## Protein abundance in Escherichia coli W3110 Δrha carrying an empty rhamnose-inducible vector (rows 1–390 of 1171)

These are whole-cell lysates of an Escherichia coli K-12 W3110 derivative with a deletion in its rhamnose (rha) genes. The cells carry an expression vector with a rhamnose-inducible promoter but no insert. They were grown in LB at 30 °C and given rhamnose at mid-log phase. They were harvested 16 hours later and serve as the non-producing reference for a recombinant secretion study.

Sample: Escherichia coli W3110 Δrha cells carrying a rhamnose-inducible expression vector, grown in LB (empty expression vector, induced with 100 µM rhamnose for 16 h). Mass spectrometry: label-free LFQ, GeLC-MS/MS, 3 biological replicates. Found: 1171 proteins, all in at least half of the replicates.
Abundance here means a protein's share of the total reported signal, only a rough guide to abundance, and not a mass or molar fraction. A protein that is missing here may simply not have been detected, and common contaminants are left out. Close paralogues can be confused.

rank	symbol	description	share (%)	seen_in
1	tnaA	Tryptophanase	4.1	3/3
2	ompA	Outer membrane protein A	4	3/3
3	aceA	Isocitrate lyase	3.6	3/3
4	tufA/tufB	Elongation factor Tu 1	3.1	3/3
5	fliC	Flagellin	2.6	3/3
6	aldA	Lactaldehyde dehydrogenase	2.5	3/3
7	sucC	Succinate--CoA ligase [ADP-forming] subunit beta	2.4	3/3
8	groEL	Chaperonin GroEL	2.1	3/3
9	ompF	Outer membrane porin F	1.8	3/3
10	rpoB	DNA-directed RNA polymerase subunit beta	1.5	3/3
11	acnB	Aconitate hydratase B	1.4	3/3
12	rpoC	DNA-directed RNA polymerase subunit beta'	1.4	3/3
13	mdh	Malate dehydrogenase	1.4	3/3
14	gapA	Glyceraldehyde-3-phosphate dehydrogenase A	1.2	3/3
15	dnaK	Chaperone protein DnaK	1.2	3/3
16	rplC	Large ribosomal subunit protein uL3	1.2	3/3
17	tsf	Elongation factor Ts	1.2	3/3
18	ompC	Outer membrane porin C	1.1	3/3
19	hns	DNA-binding protein H-NS	1.1	3/3
20	rpsG	Small ribosomal subunit protein uS7	1.1	3/3
21	ahpC	Alkyl hydroperoxide reductase C	1.1	3/3
22	clpB	Chaperone protein ClpB	0.94	3/3
23	aceE	Pyruvate dehydrogenase E1 component	0.93	3/3
24	pgk	Phosphoglycerate kinase	0.91	3/3
25	putA	Bifunctional protein PutA	0.88	3/3
26	fusA	Elongation factor G	0.83	3/3
27	rpsA	Small ribosomal subunit protein bS1	0.71	3/3
28	rpsD	Small ribosomal subunit protein uS4	0.71	3/3
29	rpsC	Small ribosomal subunit protein uS3	0.66	3/3
30	cysK	Cysteine synthase A	0.63	3/3
31	sucD	Succinate--CoA ligase [ADP-forming] subunit alpha	0.62	3/3
32	aceF	Dihydrolipoyllysine-residue acetyltransferase component of pyruvate dehydrogenase complex	0.6	3/3
33	rplF	Large ribosomal subunit protein uL6	0.54	3/3
34	tar	Methyl-accepting chemotaxis protein II	0.53	3/3
35	rplI	Large ribosomal subunit protein bL9	0.52	3/3
36	rplA	Large ribosomal subunit protein uL1	0.5	3/3
37	rplE	Large ribosomal subunit protein uL5	0.5	3/3
38	aceB	Malate synthase A	0.49	3/3
39	rpoA	DNA-directed RNA polymerase subunit alpha	0.49	3/3
40	tig	Trigger factor	0.47	3/3
41	sucA	2-oxoglutarate dehydrogenase E1 component	0.47	3/3
42	rplD	Large ribosomal subunit protein uL4	0.46	3/3
43	dps	DNA protection during starvation protein	0.46	3/3
44	rpsE	Small ribosomal subunit protein uS5	0.46	3/3
45	atpD	ATP synthase subunit beta	0.45	3/3
46	rplJ	Large ribosomal subunit protein uL10	0.43	3/3
47	hupA	DNA-binding protein HU-alpha	0.43	3/3
48	maeB	NADP-dependent malic enzyme	0.43	3/3
49	icd	Isocitrate dehydrogenase [NADP]	0.42	3/3
50	sdhA	Succinate dehydrogenase flavoprotein subunit	0.42	3/3
51	gcvP	Glycine dehydrogenase (decarboxylating)	0.4	3/3
52	pnp	Polyribonucleotide nucleotidyltransferase	0.4	3/3
53	infB	Translation initiation factor IF-2	0.39	3/3
54	rplB	Large ribosomal subunit protein uL2	0.39	3/3
55	tpx	Thiol peroxidase	0.37	3/3
56	nuoG	NADH-quinone oxidoreductase subunit G	0.36	3/3
57	gntR	HTH-type transcriptional regulator GntR	0.35	3/3
58	rne	Ribonuclease E	0.33	3/3
59	tktA	Transketolase 1	0.32	3/3
60	groES	Co-chaperonin GroES	0.32	3/3
61	sucB	Dihydrolipoyllysine-residue succinyltransferase component of 2-oxoglutarate dehydrogenase complex	0.32	3/3
62	acs	Acetyl-coenzyme A synthetase	0.32	3/3
63	lon	Lon protease	0.31	3/3
64	deoD	Purine nucleoside phosphorylase DeoD-type	0.31	3/3
65	fbaA	Fructose-bisphosphate aldolase class 2	0.31	3/3
66	oppA	Periplasmic oligopeptide-binding protein OppA	0.3	3/3
67	rplL	Large ribosomal subunit protein bL12	0.3	3/3
68	eno	Enolase	0.3	3/3
69	pepN	Aminopeptidase N	0.29	3/3
70	bamA	Outer membrane protein assembly factor BamA	0.28	3/3
71	pckA	Phosphoenolpyruvate carboxykinase (ATP)	0.28	3/3
72	rplO	Large ribosomal subunit protein uL15	0.28	3/3
73	grpE	Protein GrpE	0.27	3/3
74	ftnA	Bacterial non-heme ferritin	0.26	3/3
75	adhE	Bifunctional aldehyde-alcohol dehydrogenase AdhE	0.26	3/3
76	glcB	Malate synthase G	0.26	3/3
77	atpF	ATP synthase subunit b	0.26	3/3
78	atpA	ATP synthase subunit alpha	0.26	3/3
79	rpsB	Small ribosomal subunit protein uS2	0.25	3/3
80	fabB	3-oxoacyl-[acyl-carrier-protein] synthase 1	0.25	3/3
81	secB	Protein-export protein SecB	0.25	3/3
82	gltA	Citrate synthase	0.25	3/3
83	ppsA	Phosphoenolpyruvate synthase	0.24	3/3
84	fabG	3-oxoacyl-[acyl-carrier-protein] reductase FabG	0.24	3/3
85	rplK	Large ribosomal subunit protein uL11	0.24	3/3
86	ydiJ	D-2-hydroxyglutarate dehydrogenase	0.23	3/3
87	talB	Transaldolase B	0.23	3/3
88	dppF	Dipeptide transport ATP-binding protein DppF	0.23	3/3
89	ileS	Isoleucine--tRNA ligase	0.23	3/3
90	fabI	Enoyl-[acyl-carrier-protein] reductase [NADH] FabI	0.23	3/3
91	trg	Methyl-accepting chemotaxis protein III	0.23	3/3
92	crp	DNA-binding transcriptional dual regulator CRP	0.22	3/3
93	alaS	Alanine--tRNA ligase	0.22	3/3
94	katG	Catalase-peroxidase	0.21	3/3
95	nuoC	NADH-quinone oxidoreductase subunit C/D	0.21	3/3
96	rpsI	Small ribosomal subunit protein uS9	0.21	3/3
97	glyA	Serine hydroxymethyltransferase	0.21	3/3
98	dacD	D-alanyl-D-alanine carboxypeptidase DacD	0.2	3/3
99	lamB	Maltoporin	0.2	3/3
100	udp	Uridine phosphorylase	0.2	3/3
101	sodB	Superoxide dismutase [Fe]	0.19	3/3
102	mglB	D-galactose/methyl-galactoside binding periplasmic protein MglB	0.19	3/3
103	crr	PTS system glucose-specific EIIA component	0.18	3/3
104	gatR	Putative galactitol utilization operon repressor	0.18	3/3
105	lpdA	Dihydrolipoyl dehydrogenase	0.18	3/3
106	recA	Protein RecA	0.18	3/3
107	gyrA	DNA gyrase subunit A	0.17	3/3
108	rplM	Large ribosomal subunit protein uL13	0.17	3/3
109	rplQ	Large ribosomal subunit protein bL17	0.17	3/3
110	malE	Maltose/maltodextrin-binding periplasmic protein	0.17	3/3
111	yfbR	5'-deoxynucleotidase YfbR	0.17	3/3
112	fadB	Fatty acid oxidation complex subunit alpha	0.17	3/3
113	valS	Valine--tRNA ligase	0.16	3/3
114	pheT	Phenylalanine--tRNA ligase beta subunit	0.16	3/3
115	pta	Phosphate acetyltransferase	0.16	3/3
116	hupB	DNA-binding protein HU-beta	0.16	3/3
117	yggL	Uncharacterized protein YggL	0.16	3/3
118	rplR	Large ribosomal subunit protein uL18	0.16	3/3
119	glpK	Glycerol kinase	0.16	3/3
120	aspC	Aspartate aminotransferase	0.16	3/3
121	mukB	Chromosome partition protein MukB	0.15	3/3
122	htpG	Chaperone protein HtpG	0.15	3/3
123	sdhB	Succinate dehydrogenase iron-sulfur subunit	0.15	3/3
124	astC	Succinylornithine transaminase	0.15	3/3
125	rpsH	Small ribosomal subunit protein uS8	0.15	3/3
126	nanA	N-acetylneuraminate lyase	0.15	3/3
127	ompX	Outer membrane protein X	0.14	3/3
128	uspG	Universal stress protein UP12	0.14	3/3
129	glnH	Glutamine-binding periplasmic protein	0.14	3/3
130	skp	Chaperone protein Skp	0.14	3/3
131	kdsA	2-dehydro-3-deoxyphosphooctonate aldolase	0.14	3/3
132	hchA	Protein/nucleic acid deglycase 1	0.14	3/3
133	rpsF	Small ribosomal subunit protein bS6	0.14	3/3
134	glyS	Glycine--tRNA ligase beta subunit	0.14	3/3
135	accA	Acetyl-coenzyme A carboxylase carboxyl transferase subunit alpha	0.14	3/3
136	rpsJ	Small ribosomal subunit protein uS10	0.13	3/3
137	adk	Adenylate kinase	0.13	3/3
138	rplY	Large ribosomal subunit protein bL25	0.13	3/3
139	rhaS	HTH-type transcriptional activator RhaS	0.13	3/3
140	purA	Adenylosuccinate synthetase	0.13	3/3
141	ptsI	Phosphoenolpyruvate-protein phosphotransferase	0.13	3/3
142	aspS	Aspartate--tRNA ligase	0.13	3/3
143	lpp	Major outer membrane lipoprotein Lpp	0.13	3/3
144	prs	Ribose-phosphate pyrophosphokinase	0.13	3/3
145	fkpA	FKBP-type peptidyl-prolyl cis-trans isomerase FkpA	0.13	3/3
146	pykF	Pyruvate kinase I	0.13	3/3
147	rplP	Large ribosomal subunit protein uL16	0.13	3/3
148	infC	Translation initiation factor IF-3	0.12	3/3
149	sseA	3-mercaptopyruvate sulfurtransferase	0.12	3/3
150	atpG	ATP synthase gamma chain	0.12	3/3
151	uspF	Universal stress protein F	0.12	3/3
152	cnoX	Chaperedoxin	0.12	3/3
153	metQ	D-methionine-binding lipoprotein MetQ	0.12	3/3
154	gltB	Glutamate synthase [NADPH] large chain	0.12	3/3
155	minD	Septum site-determining protein MinD	0.11	3/3
156	rpoD	RNA polymerase sigma factor RpoD	0.11	3/3
157	tyrR	HTH-type transcriptional regulatory protein TyrR	0.11	3/3
158	arcA	Aerobic respiration control protein ArcA	0.11	3/3
159	rplS	Large ribosomal subunit protein bL19	0.11	3/3
160	kbl	2-amino-3-ketobutyrate coenzyme A ligase	0.11	3/3
161	rplU	Large ribosomal subunit protein bL21	0.11	3/3
162	gcvT	Aminomethyltransferase	0.11	3/3
163	secA	Protein translocase subunit SecA	0.11	3/3
164	uspA	Universal stress protein A	0.11	3/3
165	iscS	Cysteine desulfurase IscS	0.11	3/3
166	rcsC	Sensor histidine kinase RcsC	0.11	3/3
167	dppA	Dipeptide-binding protein	0.1	3/3
168	hldD	ADP-L-glycero-D-manno-heptose-6-epimerase	0.1	3/3
169	ribC	Riboflavin synthase	0.1	3/3
170	fklB	FKBP-type 22 kDa peptidyl-prolyl cis-trans isomerase	0.1	3/3
171	tolC	Outer membrane protein TolC	0.1	3/3
172	leuS	Leucine--tRNA ligase	0.099	3/3
173	pal	Peptidoglycan-associated lipoprotein	0.098	3/3
174	fadL	Long-chain fatty acid transport protein	0.098	3/3
175	acnA	Aconitate hydratase A	0.097	3/3
176	topA	DNA topoisomerase 1	0.097	3/3
177	pflB	Formate acetyltransferase 1	0.096	3/3
178	rpsK	Small ribosomal subunit protein uS11	0.096	3/3
179	rpsM	Small ribosomal subunit protein uS13	0.096	3/3
180	rho	Transcription termination factor Rho	0.096	3/3
181	polA	DNA polymerase I	0.093	3/3
182	metG	Methionine--tRNA ligase	0.092	3/3
183	gyrB	DNA gyrase subunit B	0.091	3/3
184	typA	GTP-binding protein TypA/BipA	0.09	3/3
185	rplN	Large ribosomal subunit protein uL14	0.089	3/3
186	gcvH	Glycine cleavage system H protein	0.088	3/3
187	ydfG	NADP-dependent 3-hydroxy acid dehydrogenase YdfG	0.088	3/3
188	slyD	FKBP-type peptidyl-prolyl cis-trans isomerase SlyD	0.087	3/3
189	pykA	Pyruvate kinase II	0.087	3/3
190	ydjA	Putative NAD(P)H nitroreductase YdjA	0.087	3/3
191	thrA	Bifunctional aspartokinase/homoserine dehydrogenase 1	0.086	3/3
192	rplW	Large ribosomal subunit protein uL23	0.086	3/3
193	clpP	ATP-dependent Clp protease proteolytic subunit	0.084	3/3
194	flgL	Flagellar hook-associated protein 3	0.084	3/3
195	pheS	Phenylalanine--tRNA ligase alpha subunit	0.084	3/3
196	ppiD	Periplasmic chaperone PpiD	0.083	3/3
197	ppa	Inorganic pyrophosphatase	0.081	3/3
198	elaB	Protein ElaB	0.081	3/3
199	dcrB	Inner membrane lipoprotein DcrB	0.08	3/3
200	nuoB	NADH-quinone oxidoreductase subunit B	0.08	3/3
201	ybeZ	PhoH-like protein	0.079	3/3
202	rpsN	Small ribosomal subunit protein uS14	0.079	3/3
203	gmhA	Phosphoheptose isomerase	0.078	3/3
204	garR	2-hydroxy-3-oxopropionate reductase	0.078	3/3
205	hslU	ATP-dependent protease ATPase subunit HslU	0.077	3/3
206	rpmB	Large ribosomal subunit protein bL28	0.077	3/3
207	aldB	Aldehyde dehydrogenase B	0.076	3/3
208	sdaC	Serine transporter SdaC	0.076	3/3
209	rplX	Large ribosomal subunit protein uL24	0.074	3/3
210	malP	Maltodextrin phosphorylase	0.073	3/3
211	aspA	Aspartate ammonia-lyase	0.073	3/3
212	guaA	GMP synthase [glutamine-hydrolyzing]	0.073	3/3
213	pepD	Cytosol non-specific dipeptidase	0.073	3/3
214	cheW	Chemotaxis protein CheW	0.072	3/3
215	tsr	Methyl-accepting chemotaxis protein I	0.072	3/3
216	ompR	DNA-binding dual transcriptional regulator OmpR	0.072	3/3
217	ppc	Phosphoenolpyruvate carboxylase	0.072	3/3
218	ridA	2-iminobutanoate/2-iminopropanoate deaminase	0.072	3/3
219	pepB	Peptidase B	0.07	3/3
220	mreB	Cell shape-determining protein MreB	0.07	3/3
221	kdgR	HTH-type transcriptional regulator KdgR	0.07	3/3
222	mtnN	5'-methylthioadenosine/S-adenosylhomocysteine nucleosidase	0.07	3/3
223	proS	Proline--tRNA ligase	0.069	3/3
224	bamD	Outer membrane protein assembly factor BamD	0.068	3/3
225	atpH	ATP synthase subunit delta	0.067	3/3
226	tap	Methyl-accepting chemotaxis protein IV	0.067	3/3
227	ydgH	Protein YdgH	0.066	3/3
228	nusA	Transcription termination/antitermination protein NusA	0.065	3/3
229	lrp	Leucine-responsive regulatory protein	0.064	3/3
230	tcyJ	L-cystine-binding protein TcyJ	0.064	3/3
231	ettA	Energy-dependent translational throttle protein EttA	0.064	3/3
232	bfr	Bacterioferritin	0.063	3/3
233	lptD	LPS-assembly protein LptD	0.063	3/3
234	mfd	Transcription-repair-coupling factor	0.063	3/3
235	fabA	3-hydroxydecanoyl-[acyl-carrier-protein] dehydratase	0.062	3/3
236	yhiI	Uncharacterized protein YhiI	0.062	3/3
237	yaeH	UPF0325 protein YaeH	0.061	3/3
238	fabH	Beta-ketoacyl-[acyl-carrier-protein] synthase III	0.061	3/3
239	cyoA	Cytochrome bo(3) ubiquinol oxidase subunit 2	0.06	3/3
240	nuoF	NADH-quinone oxidoreductase subunit F	0.06	3/3
241	ftsH	ATP-dependent zinc metalloprotease FtsH	0.059	3/3
242	yajG	Uncharacterized lipoprotein YajG	0.059	3/3
243	ftsZ	Cell division protein FtsZ	0.058	3/3
244	rcsB	Transcriptional regulatory protein RcsB	0.058	3/3
245	dadA	D-amino acid dehydrogenase	0.057	3/3
246	fdoG	Formate dehydrogenase-O major subunit	0.057	3/3
247	ndk	Nucleoside diphosphate kinase	0.057	3/3
248	rpsO	Small ribosomal subunit protein uS15	0.057	3/3
249	rplV	Large ribosomal subunit protein uL22	0.056	3/3
250	xdhD	Probable hypoxanthine oxidase XdhD	0.055	3/3
251	bamC	Outer membrane protein assembly factor BamC	0.055	3/3
252	hflC	Modulator of FtsH protease HflC	0.055	3/3
253	rpsT	Small ribosomal subunit protein bS20	0.055	3/3
254	ybaY	Uncharacterized lipoprotein YbaY	0.055	3/3
255	accD	Acetyl-coenzyme A carboxylase carboxyl transferase subunit beta	0.055	3/3
256	deoB	Phosphopentomutase	0.054	3/3
257	fliG	Flagellar motor switch protein FliG	0.053	3/3
258	accB	Biotin carboxyl carrier protein of acetyl-CoA carboxylase	0.053	3/3
259	dnaJ	Chaperone protein DnaJ	0.053	3/3
260	fabZ	3-hydroxyacyl-[acyl-carrier-protein] dehydratase FabZ	0.053	3/3
261	fadA	3-ketoacyl-CoA thiolase FadA	0.052	3/3
262	ackA	Acetate kinase	0.052	3/3
263	asnS	Asparagine--tRNA ligase	0.052	3/3
264	ydgA	Protein YdgA	0.052	3/3
265	gltI	Glutamate/aspartate import solute-binding protein	0.051	3/3
266	glnQ	Glutamine transport ATP-binding protein GlnQ	0.051	3/3
267	hslV	ATP-dependent protease subunit HslV	0.051	3/3
268	slyB	Outer membrane lipoprotein SlyB	0.051	3/3
269	acpP	Acyl carrier protein	0.051	3/3
270	tdh	L-threonine 3-dehydrogenase	0.05	3/3
271	rhaR	HTH-type transcriptional activator RhaR	0.05	3/3
272	gabT	4-aminobutyrate aminotransferase GabT	0.05	3/3
273	rbsB	Ribose import binding protein RbsB	0.05	3/3
274	wrbA	NAD(P)H dehydrogenase (quinone)	0.05	3/3
275	uxaC	Uronate isomerase	0.049	3/3
276	metE	5-methyltetrahydropteroyltriglutamate--homocysteine methyltransferase	0.049	3/3
277	nrdA	Ribonucleoside-diphosphate reductase 1 subunit alpha	0.049	3/3
278	glmS	Glutamine--fructose-6-phosphate aminotransferase [isomerizing]	0.049	3/3
279	efp	Elongation factor P	0.048	3/3
280	folE	GTP cyclohydrolase 1	0.048	3/3
281	hsdR	Type I restriction enzyme EcoKI endonuclease subunit	0.048	3/3
282	acuI	Probable acrylyl-CoA reductase AcuI	0.048	3/3
283	ftsP	Cell division protein FtsP	0.047	3/3
284	glmM	Phosphoglucosamine mutase	0.047	3/3
285	lpoA	Penicillin-binding protein activator LpoA	0.046	3/3
286	dld	Quinone-dependent D-lactate dehydrogenase	0.046	3/3
287	argT	Lysine/arginine/ornithine-binding periplasmic protein	0.046	3/3
288	carB	Carbamoyl phosphate synthase large chain	0.045	3/3
289	thrS	Threonine--tRNA ligase	0.045	3/3
290	guaB	Inosine-5'-monophosphate dehydrogenase	0.045	3/3
291	pgi	Glucose-6-phosphate isomerase	0.045	3/3
292	serS	Serine--tRNA ligase	0.044	3/3
293	tpiA	Triosephosphate isomerase	0.044	3/3
294	katE	Catalase HPII	0.044	3/3
295	ssb	Single-stranded DNA-binding protein	0.044	3/3
296	sspA	Stringent starvation protein A	0.044	3/3
297	fbaB	Fructose-bisphosphate aldolase class 1	0.043	3/3
298	bamB	Outer membrane protein assembly factor BamB	0.043	3/3
299	ubiE	Ubiquinone/menaquinone biosynthesis C-methyltransferase UbiE	0.043	3/3
300	prc	Tail-specific protease	0.042	3/3
301	cspC	Cold shock-like protein CspC	0.042	3/3
302	rapA	RNA polymerase-associated protein RapA	0.042	3/3
303	deoC	Deoxyribose-phosphate aldolase	0.042	3/3
304	ahpF	Alkyl hydroperoxide reductase subunit F	0.042	3/3
305	clpA	ATP-dependent Clp protease ATP-binding subunit ClpA	0.041	3/3
306	fur	Ferric uptake regulation protein	0.041	3/3
307	gstA	Glutathione S-transferase GstA	0.041	3/3
308	panB	3-methyl-2-oxobutanoate hydroxymethyltransferase	0.041	3/3
309	manX	PTS system mannose-specific EIIAB component	0.041	3/3
310	sodA	Superoxide dismutase [Mn]	0.04	3/3
311	panC	Pantothenate synthetase	0.04	3/3
312	speB	Agmatinase	0.04	3/3
313	hflK	Modulator of FtsH protease HflK	0.04	3/3
314	gltX	Glutamate--tRNA ligase	0.039	3/3
315	eda	KHG/KDPG aldolase	0.039	3/3
316	ygfZ	tRNA-modifying protein YgfZ	0.039	3/3
317	ygfK	Putative oxidoreductase YgfK	0.039	3/3
318	dacA	D-alanyl-D-alanine carboxypeptidase DacA	0.039	3/3
319	accC	Biotin carboxylase	0.038	3/3
320	sgrT	Putative inhibitor of glucose uptake transporter SgrT	0.038	3/3
321	pgm	Phosphoglucomutase	0.038	3/3
322	nfuA	Fe/S biogenesis protein NfuA	0.038	3/3
323	cra	Catabolite repressor/activator	0.038	3/3
324	ispG	4-hydroxy-3-methylbut-2-en-1-yl diphosphate synthase (flavodoxin)	0.038	3/3
325	loiP	Metalloprotease LoiP	0.038	3/3
326	yeaG	Serine/threonine kinase YeaG	0.038	3/3
327	dapA	4-hydroxy-tetrahydrodipicolinate synthase	0.038	3/3
328	rplT	Large ribosomal subunit protein bL20	0.038	3/3
329	proQ	RNA chaperone ProQ	0.038	3/3
330	fliD	Flagellar hook-associated protein 2	0.038	3/3
331	malK	Maltose/maltodextrin import ATP-binding protein MalK	0.038	3/3
332	dolP	Outer membrane lipoprotein DolP	0.037	3/3
333	pfkA	ATP-dependent 6-phosphofructokinase isozyme 1	0.037	3/3
334	acrA	Multidrug efflux pump subunit AcrA	0.037	3/3
335	yicC	Endoribonuclease YicC	0.037	3/3
336	yajC	Sec translocon accessory complex subunit YajC	0.036	3/3
337	rpsL	Small ribosomal subunit protein uS12	0.036	2/3
338	ucpA	Oxidoreductase UcpA	0.036	3/3
339	lpxA	Acyl-[acyl-carrier-protein]--UDP-N-acetylglucosamine O-acyltransferase	0.036	3/3
340	asd	Aspartate-semialdehyde dehydrogenase	0.036	3/3
341	lysS	Lysine--tRNA ligase	0.036	3/3
342	aphA	Class B acid phosphatase	0.036	3/3
343	phoP	Transcriptional regulatory protein PhoP	0.035	3/3
344	rluB	Ribosomal large subunit pseudouridine synthase B	0.035	3/3
345	kbp	Potassium binding protein Kbp	0.035	3/3
346	ybgI	GTP cyclohydrolase 1 type 2 homolog	0.035	3/3
347	dacC	D-alanyl-D-alanine carboxypeptidase DacC	0.035	3/3
348	glnS	Glutamine--tRNA ligase	0.035	3/3
349	metH	Methionine synthase	0.034	3/3
350	yajQ	Nucleotide-binding protein YajQ	0.034	3/3
351	yecA	Uncharacterized protein YecA	0.034	3/3
352	glnA	Glutamine synthetase	0.034	3/3
353	pyrG	CTP synthase	0.034	3/3
354	ddlA	D-alanine--D-alanine ligase A	0.033	3/3
355	gabD	Succinate-semialdehyde dehydrogenase [NADP(+)] GabD	0.033	3/3
356	uxuA	Mannonate dehydratase	0.033	3/3
357	speA	Biosynthetic arginine decarboxylase	0.033	3/3
358	hemX	Protein HemX	0.033	3/3
359	zapG	Z-ring associated protein G	0.033	3/3
360	yncE	Uncharacterized protein YncE	0.033	3/3
361	rpsU	Small ribosomal subunit protein bS21	0.033	3/3
362	ihfA	Integration host factor subunit alpha	0.032	3/3
363	suhB	Nus factor SuhB	0.032	3/3
364	mlaD	Intermembrane phospholipid transport system binding protein MlaD	0.032	3/3
365	aer	Aerotaxis receptor	0.032	3/3
366	ygeY	Uncharacterized protein YgeY	0.032	3/3
367	metL	Bifunctional aspartokinase/homoserine dehydrogenase 2	0.031	3/3
368	sbcB	Exodeoxyribonuclease I	0.031	3/3
369	rraA	Regulator of ribonuclease activity A	0.031	3/3
370	fadJ	Fatty acid oxidation complex subunit alpha	0.031	3/3
371	add	Adenosine deaminase	0.031	3/3
372	rfbA	Glucose-1-phosphate thymidylyltransferase 1	0.031	3/3
373	zwf	Glucose-6-phosphate 1-dehydrogenase	0.031	3/3
374	lepA	Elongation factor 4	0.031	3/3
375	dapB	4-hydroxy-tetrahydrodipicolinate reductase	0.031	3/3
376	rpmA	Large ribosomal subunit protein bL27	0.031	3/3
377	galF	UTP--glucose-1-phosphate uridylyltransferase	0.031	3/3
378	sthA	Soluble pyridine nucleotide transhydrogenase	0.03	3/3
379	pepP	Xaa-Pro aminopeptidase	0.03	3/3
380	rnr	Ribonuclease R	0.03	3/3
381	gdhA	NADP-specific glutamate dehydrogenase	0.03	3/3
382	rpsQ	Small ribosomal subunit protein uS17	0.03	3/3
383	rpsR	Small ribosomal subunit protein bS18	0.03	3/3
384	prpB	2-methylisocitrate lyase	0.03	3/3
385	glcD	Glycolate oxidase subunit GlcD	0.03	3/3
386	ybeL	Uncharacterized protein YbeL	0.029	3/3
387	ftsY	Signal recognition particle receptor FtsY	0.029	3/3
388	cheA	Chemotaxis protein CheA	0.029	3/3
389	glgP	Glycogen phosphorylase	0.029	3/3
390	thrC	Threonine synthase	0.029	3/3

Tryptophanase, isocitrate lyase and malate synthase A rank high, along with several TCA-cycle enzymes. This fits cells that have run through the sugars in LB and are living on amino acids, with the glyoxylate shunt active. Flagellin and outer membrane porins are also prominent, as expected for motile K-12 cells.